SPBC1271.07c (Uncharacterized N-acetyltransferase C1271.07c) in Schizosaccharomyces pombe

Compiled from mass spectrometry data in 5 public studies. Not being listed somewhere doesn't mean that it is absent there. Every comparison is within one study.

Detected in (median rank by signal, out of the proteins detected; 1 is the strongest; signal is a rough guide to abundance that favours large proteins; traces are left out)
cultured cells: no. 1000 of 2400 (3 studies, 980 to 1400)

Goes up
phosphate starvation for 12 h vs phosphate-replete medium, in culture medium of Schizosaccharomyces pombe cells grown in defined synthetic medium for 12 h: 2x (n=3)

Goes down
phosphate-free medium for 12 h vs before starvation, in Schizosaccharomyces pombe whole-cell lysates: 1.9x
phosphate-free medium for 24 h vs before starvation, in Schizosaccharomyces pombe whole-cell lysates: 3.9x